**mul3 RING-type E3 ubiquitin transferase, Danio rerio**

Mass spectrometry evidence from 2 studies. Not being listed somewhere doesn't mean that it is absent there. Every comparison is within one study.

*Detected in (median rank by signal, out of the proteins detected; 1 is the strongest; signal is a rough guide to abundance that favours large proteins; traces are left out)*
- PAC2 cells; no. 1200 of 6400 (1 study)
- liver; no. 2800 of 5200 (1 study)

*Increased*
- zebrafish PAC2 embryonic cell line cultured cells | day 14 (stationary phase) vs day 8 (exponential phase) | 1.5x (n=4)